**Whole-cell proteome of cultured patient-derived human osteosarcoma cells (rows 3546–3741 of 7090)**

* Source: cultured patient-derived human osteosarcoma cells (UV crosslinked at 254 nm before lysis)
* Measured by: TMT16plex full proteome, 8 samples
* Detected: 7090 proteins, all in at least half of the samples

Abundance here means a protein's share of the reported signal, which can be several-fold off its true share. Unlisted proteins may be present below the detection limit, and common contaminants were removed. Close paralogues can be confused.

Golgi SNAP receptor complex member 1 (GOSR1) [O95249]: 59 ppm; Calcium/calmodulin-dependent protein kinase kinase 2 (CAMKK2) [Q96RR4]: 59 ppm; Carboxypeptidase Q (CPQ) [Q9Y646]: 59 ppm; Large ribosomal subunit protein mL62 (MRPL58) [Q14197]: 59 ppm, found in 4 of 8; Histone chaperone ASF1B (ASF1B) [Q9NVP2]: 59 ppm; Protein TASOR 2 (TASOR2) [Q5VWN6]: 59 ppm; Rho GTPase-activating protein 18 (ARHGAP18) [Q8N392]: 59 ppm; Four and a half LIM domains protein 3 (FHL3) [Q13643]: 59 ppm.
ADP-ribosylation factor-binding protein GGA1 (GGA1) [Q9UJY5]: 59 ppm; DNA methyltransferase 1-associated protein 1 (DMAP1) [Q9NPF5]: 59 ppm; Armadillo repeat-containing protein 10 (ARMC10) [Q8N2F6]: 59 ppm; Endoplasmic reticulum mannosyl-oligosaccharide 1,2-alpha-mannosidase (MAN1B1) [Q9UKM7]: 59 ppm; Centromere protein H (CENPH) [H0Y9E6]: 59 ppm; Mediator of RNA polymerase II transcription subunit 16 (MED16) [Q9Y2X0]: 59 ppm; Selenocysteine lyase (SCLY) [A0A0A0MQU4]: 59 ppm; CDGSH iron-sulfur domain-containing protein 1 (CISD1) [Q9NZ45]: 59 ppm.
Transforming protein RhoA (RHOA) [P61586]: 59 ppm; Nuclear distribution protein nudE homolog 1 (NDE1) [Q9NXR1]: 59 ppm; NPC intracellular cholesterol transporter 1 (NPC1) [O15118]: 59 ppm; Tensin-2 (TNS2) [Q63HR2]: 59 ppm; RISC-loading complex subunit TARBP2 (TARBP2) [Q15633]: 59 ppm; Rab proteins geranylgeranyltransferase component A 2 (CHML) [P26374]: 59 ppm; Solute carrier family 12 member 4 (SLC12A4) [Q9UP95]: 59 ppm; HIRA-interacting protein 3 (HIRIP3) [Q9BW71]: 59 ppm.
Ras and Rab interactor 1 (RIN1) [Q13671]: 59 ppm; Phosphatidylinositol 4-phosphate 5-kinase type-1 alpha (PIP5K1A) [A6PW57]: 59 ppm; Guanylate kinase (GUK1) [B1ANH0]: 59 ppm; SH3 domain-containing protein 19 (SH3D19) [A0A0U1RQE4]: 59 ppm; Abl interactor 2 (ABI2) [A0A0C4DG21]: 59 ppm; U6 snRNA-associated Sm-like protein LSm7 (LSM7) [K7EML7]: 59 ppm; tRNA-dihydrouridine(20) synthase (DUS2) [E7EUN9]: 59 ppm; Large ribosomal subunit protein mL64 (GADD45GIP1) [Q8TAE8]: 59 ppm.
Sphingomyelin phosphodiesterase 4 (SMPD4) [H7BXF4]: 59 ppm; E1A-binding protein p400 (EP400) [Q96L91]: 59 ppm; CWF19-like protein 1 (CWF19L1) [Q69YN2]: 59 ppm; TBC1 domain family member 7 (TBC1D7) [Q9P0N9]: 59 ppm; Serine/threonine-protein kinase PRP4 homolog (PRPF4B) [H0YDJ3]: 59 ppm, found in 4 of 8; Transmembrane protein 263 (TMEM263) [Q8WUH6]: 58 ppm; Diablo IAP-binding mitochondrial protein (DIABLO) [Q9NR28]: 58 ppm; Electron transfer flavoprotein-ubiquinone oxidoreductase, mitochondrial (ETFDH) [Q16134]: 58 ppm.
Alanine aminotransferase 2 (GPT2) [Q8TD30]: 58 ppm; Nicotinate-nucleotide pyrophosphorylase [carboxylating] (QPRT) [Q15274]: 58 ppm; CTD small phosphatase-like protein 2 (CTDSPL2) [Q05D32]: 58 ppm; Arfaptin-2 (ARFIP2) [A0A087X1E4]: 58 ppm; Integrin beta-5 (ITGB5) [P18084]: 58 ppm; Glutamine and serine-rich protein 1 (QSER1) [Q2KHR3]: 58 ppm; Heme A synthase COX15 (COX15) [Q7KZN9]: 58 ppm; Chitinase domain-containing protein 1 (CHID1) [E9PKF1]: 58 ppm.
Ubiquitin carboxyl-terminal hydrolase 28 (USP28) [Q96RU2]: 58 ppm; E3 ubiquitin-protein transferase RMND5A (RMND5A) [Q9H871]: 58 ppm; RNA 3'-terminal phosphate cyclase-like protein (RCL1) [Q9Y2P8]: 58 ppm; Mitochondrial import inner membrane translocase subunit Tim17-B (TIMM17B) [O60830]: 58 ppm; Myosin-14 (MYH14) [Q7Z406]: 58 ppm; Inactive glycosyltransferase 25 family member 3 (CERCAM) [Q5T4B2]: 58 ppm; COMM domain containing 10, isoform CRA_b (COMMD10) [D6RJ90]: 58 ppm; N-alpha-acetyltransferase 16, NatA auxiliary subunit (NAA16) [Q6N069]: 58 ppm.
Mediator of RNA polymerase II transcription subunit 12 (MED12) [Q93074]: 58 ppm; 39S ribosomal protein L23, mitochondrial (MRPL23) [A6NJD9]: 58 ppm; NADH dehydrogenase [ubiquinone] 1 alpha subcomplex subunit 2 (NDUFA2) [O43678]: 58 ppm; KH domain-containing, RNA-binding, signal transduction-associated protein 3 (KHDRBS3) [O75525]: 58 ppm; Nuclear factor 1 C-type (NFIC) [P08651]: 58 ppm; COP9 signalosome complex subunit 7a (COPS7A) [Q9UBW8]: 58 ppm; CCR4-NOT transcription complex subunit 9 (CNOT9) [Q92600]: 58 ppm; RNA binding motif protein, X-linked-like-1 (RBMXL1) [Q96E39]: 58 ppm.
GDP-fucose protein O-fucosyltransferase 2 (POFUT2) [Q9Y2G5]: 58 ppm; Fumarylacetoacetase (FAH) [P16930]: 58 ppm; Nuclear-interacting partner of ALK (ZC3HC1) [C9J0I9]: 58 ppm; Syntaxin-18 (STX18) [D6RF48]: 57 ppm; Myelin protein zero-like protein 1 (MPZL1) [O95297]: 57 ppm; AP-4 complex subunit beta-1 (AP4B1) [Q9Y6B7]: 57 ppm; Filamin-binding LIM protein 1 (FBLIM1) [E7EWE8]: 57 ppm; Centromere protein C (CENPC) [Q03188]: 57 ppm.
Thioredoxin domain-containing protein 9 (TXNDC9) [O14530]: 57 ppm; Myotubularin-related protein 9 (MTMR9) [Q96QG7]: 57 ppm; Protein Mis18-alpha (MIS18A) [Q9NYP9]: 57 ppm; Serine/threonine-protein kinase 38-like (STK38L) [Q9Y2H1]: 57 ppm; Guanine nucleotide-binding protein G(q) subunit alpha (GNAQ) [P50148]: 57 ppm; Serine/threonine-protein kinase SIK3 (SIK3) [Q9Y2K2]: 57 ppm; Caspase-6 (CASP6) [P55212]: 57 ppm; Disks large homolog 5 (DLG5) [Q8TDM6]: 57 ppm.
Protein Shroom3 (SHROOM3) [Q8TF72]: 57 ppm; EMILIN-1 (EMILIN1) [Q9Y6C2]: 57 ppm; BolA-like protein 3 (BOLA3) [Q53S33]: 57 ppm; Maspardin (SPG21) [Q9NZD8]: 57 ppm; Galectin-3 (LGALS3) [P17931]: 57 ppm; 3-ketodihydrosphingosine reductase (KDSR) [K7ERC8]: 57 ppm; Transcription initiation factor IIA subunit 2 (GTF2A2) [P52657]: 57 ppm; BTB/POZ domain-containing adapter for CUL3-mediated RhoA degradation protein 3 (KCTD10) [Q9H3F6]: 57 ppm.
39S ribosomal protein L48, mitochondrial (MRPL48) [F5H702]: 57 ppm; Dolichyl-phosphate beta-glucosyltransferase (ALG5) [Q9Y673]: 57 ppm; Histone deacetylase (HDAC7) [J3KPH8]: 57 ppm; PHD finger protein 14 (PHF14) [O94880]: 57 ppm; Cadherin-13 (CDH13) [A0A0A0MTR1]: 57 ppm; Nonsense-mediated mRNA decay factor SMG7 (SMG7) [Q92540]: 57 ppm; E3 ubiquitin-protein ligase NEDD4-like (NEDD4L) [Q96PU5]: 57 ppm; Splicing factor U2AF 35 kDa subunit-like protein (P0DN76): 57 ppm.
Derlin (DERL1) [B4E1G1]: 57 ppm; ATPase family gene 2 protein homolog B (AFG2B) [Q9BVQ7]: 57 ppm; Beta-parvin (PARVB) [Q9HBI1]: 57 ppm; Condensin complex subunit 2 (NCAPH) [Q15003]: 57 ppm; Reduced folate transporter (SLC19A1) [P41440]: 57 ppm; Etoposide-induced protein 2.4 homolog (EI24) [O14681]: 57 ppm; Serine/threonine-protein kinase tousled-like 2 (TLK2) [J3KRK0]: 57 ppm; Serine/threonine-protein kinase 24 (STK24) [B4DR80]: 57 ppm.
UV radiation resistance-associated gene protein (UVRAG) [E9PR71]: 57 ppm; Phosphatidylserine lipase ABHD16A (ABHD16A) [O95870]: 56 ppm; Peptidyl-prolyl cis-trans isomerase-like 3 (PPIL3) [Q9H2H8]: 56 ppm; Chromobox protein homolog 8 (CBX8) [Q9HC52]: 56 ppm; Geranylgeranyl pyrophosphate synthase (GGPS1) [O95749]: 56 ppm; Bromodomain-containing protein 8 (BRD8) [B5MCW3]: 56 ppm; Deoxyribose-phosphate aldolase (DERA) [E9PPM8]: 56 ppm; Armadillo repeat-containing X-linked protein 1 (ARMCX1) [A0A087WTL2]: 56 ppm.
Dihydropyrimidine dehydrogenase [NADP(+)] (DPYD) [Q12882]: 56 ppm; Phosphatidylinositol 5-phosphate 4-kinase type-2 beta (PIP4K2B) [P78356]: 56 ppm; Polyribonucleotide 5'-hydroxyl-kinase Clp1 (CLP1) [E9PL17]: 56 ppm; PX domain-containing protein kinase-like protein (PXK) [A0A0C4DG95]: 56 ppm; Hippocalcin-like protein 1 (HPCAL1) [P37235]: 56 ppm; Vacuolar protein sorting-associated protein 26B (VPS26B) [Q4G0F5]: 56 ppm; Palmitoyltransferase ZDHHC5 (ZDHHC5) [Q9C0B5]: 56 ppm; DNA repair protein complementing XP-C cells (XPC) [Q01831]: 56 ppm.
Rab-like protein 3 (RABL3) [Q5HYI8]: 56 ppm; Large ribosomal subunit protein mL51 (MRPL51) [Q4U2R6]: 56 ppm; Junction-mediating and -regulatory protein (JMY) [Q8N9B5]: 56 ppm; HAUS augmin-like complex subunit 3 (HAUS3) [Q68CZ6]: 56 ppm; StAR-related lipid transfer protein 13 (STARD13) [Q9Y3M8]: 56 ppm; Diphthamide biosynthesis protein 1 (DPH1) [I3L1H5]: 56 ppm; BolA-like protein 2 (BOLA2) [A0A087WZT3]: 56 ppm; PRKC apoptosis WT1 regulator protein (PAWR) [Q96IZ0]: 56 ppm.
Geranylgeranyl transferase type-2 subunit beta (RABGGTB) [P53611]: 56 ppm; Serine/threonine-protein phosphatase 2A 56 kDa regulatory subunit alpha isoform (PPP2R5A) [Q15172]: 56 ppm; Nurim (NRM) [H0Y6T6]: 56 ppm; Oligophrenin-1 (OPHN1) [O60890]: 56 ppm; Leucine-rich repeat and WD repeat-containing protein 1 (LRWD1) [Q9UFC0]: 56 ppm; Tight junction-associated protein 1 (TJAP1) [Q5JTD0]: 55 ppm; Phosphatidylinositol 3-kinase regulatory subunit beta (PIK3R2) [O00459]: 55 ppm; Histone deacetylase complex subunit SAP130 (SAP130) [H7BXF5]: 55 ppm.
NAD-dependent protein deacetylase sirtuin-2 (SIRT2) [A0A087WYM3]: 55 ppm; Histone deacetylase complex subunit SAP30 (SAP30) [O75446]: 55 ppm; Rootletin (CROCC) [Q5TZA2]: 55 ppm; Propionyl-CoA carboxylase alpha chain, mitochondrial (PCCA) [P05165]: 55 ppm; Zinc finger matrin-type protein 2 (ZMAT2) [Q96NC0]: 55 ppm; Transcription initiation factor TFIID subunit 6 (TAF6) [J3KR72]: 55 ppm; 3-hydroxyisobutyrate dehydrogenase, mitochondrial (HIBADH) [P31937]: 55 ppm; Phosphatidylinositol-3,5-bisphosphate 3-phosphatase MTMR6 (MTMR6) [Q9Y217]: 55 ppm.
Dehydrogenase/reductase SDR family member 7 (DHRS7) [Q9Y394]: 55 ppm; Leukocyte receptor cluster member 8 (LENG8) [Q96PV6]: 55 ppm; Serine protease FAM111A (FAM111A) [Q96PZ2]: 55 ppm; Ragulator complex protein LAMTOR3 (LAMTOR3) [Q9UHA4]: 55 ppm; Ankyrin repeat and MYND domain-containing protein 2 (ANKMY2) [Q8IV38]: 55 ppm; Solute carrier family 43 member 3 (SLC43A3) [E9PS74]: 55 ppm; AT-rich interactive domain-containing protein 2 (ARID2) [Q68CP9]: 55 ppm; VPS35 endosomal protein-sorting factor-like (VPS35L) [Q7Z3J2]: 55 ppm, found in 4 of 8.
L-lactate dehydrogenase (LDHAL6A) [A0A087WUM2]: 55 ppm; HCG2042749, isoform CRA_d (ZFP91-CNTF) [A0A0A6YYC7]: 55 ppm; Periplakin (PPL) [K7EKI8]: 55 ppm; D-glucuronyl C5-epimerase (GLCE) [H0YNP1]: 55 ppm; Coiled-coil domain-containing protein 14 (CCDC14) [A0A0A0MR27]: 55 ppm; V-type proton ATPase 116 kDa subunit a 3 (TCIRG1) [Q13488]: 55 ppm; Vitamin K epoxide reductase complex subunit 1-like protein 1 (VKORC1L1) [Q8N0U8]: 55 ppm; Homer protein homolog 3 (HOMER3) [Q9NSC5]: 55 ppm.
ADP-ribosylation factor-binding protein GGA2 (GGA2) [Q9UJY4]: 55 ppm; Plakophilin-4 (PKP4) [A0A0D9SF60]: 55 ppm; MTOR-associated protein MEAK7 (MEAK7) [Q6P9B6]: 55 ppm; SPARC (SPARC) [P09486]: 55 ppm; NADH dehydrogenase [ubiquinone] iron-sulfur protein 5 (NDUFS5) [O43920]: 55 ppm; NDRG family member 3, isoform CRA_c (NDRG3) [Q5TH30]: 55 ppm; Transmembrane protein 87A (TMEM87A) [Q8NBN3]: 55 ppm; Transducin-like enhancer protein 3 (TLE3) [Q04726]: 55 ppm.
Tetratricopeptide repeat protein 1 (TTC1) [Q99614]: 55 ppm; Prostaglandin reductase 3 (PTGR3) [Q8N4Q0]: 55 ppm; TBC1 domain family member 1 (TBC1D1) [Q86TI0]: 55 ppm; Putative protein-lysine deacylase ABHD14B (ABHD14B) [Q96IU4]: 54 ppm; Queuine tRNA-ribosyltransferase accessory subunit 2 (QTRT2) [Q9H974]: 54 ppm; Oxidoreductase HTATIP2 (HTATIP2) [E9PI87]: 54 ppm; Mannose-6-phosphate isomerase (MPI) [F5GX71]: 54 ppm; PIN2/TERF1-interacting telomerase inhibitor 1 (PINX1) [Q96BK5]: 54 ppm.
Pericentrin (PCNT) [O95613]: 54 ppm; BRO1 domain-containing protein BROX (BROX) [Q5VW32]: 54 ppm; Neurabin-2 (PPP1R9B) [Q96SB3]: 54 ppm; [Pyruvate dehydrogenase [acetyl-transferring]]-phosphatase 1, mitochondrial (PDP1) [Q9P0J1]: 54 ppm; Uracil-DNA glycosylase (UNG) [P13051]: 54 ppm; Vesicle transport through interaction with t-SNAREs homolog 1A (VTI1A) [Q96AJ9]: 54 ppm; Transmembrane protein 131 (TMEM131) [Q92545]: 54 ppm; Vacuolar protein sorting-associated protein 41 homolog (VPS41) [P49754]: 54 ppm.
Anaphase-promoting complex subunit 2 (ANAPC2) [Q9UJX6]: 54 ppm; Large ribosomal subunit protein eL31 (RPL31) [P62899]: 54 ppm; GPI-anchor transamidase component PIGS (PIGS) [Q96S52]: 54 ppm; Stromal interaction molecule 2 (STIM2) [H0Y860]: 54 ppm; Dipeptidyl peptidase 4 (DPP4) [P27487]: 54 ppm; Nucleoporin p58/p45 (NUP58) [H7BYF2]: 54 ppm; Histone-lysine N-methyltransferase NSD3 (NSD3) [Q9BZ95]: 54 ppm; Exostosin-like 2 (EXTL2) [Q9UBQ6]: 54 ppm.
Pleckstrin homology domain-containing family A member 2 (PLEKHA2) [A0A087WZ32]: 54 ppm; Probable cytosolic iron-sulfur protein assembly protein CIAO1 (CIAO1) [O76071]: 54 ppm; Myosin-15 (MYH15) [Q9Y2K3]: 54 ppm; Large ribosomal subunit protein uL11m (MRPL11) [Q9Y3B7]: 54 ppm.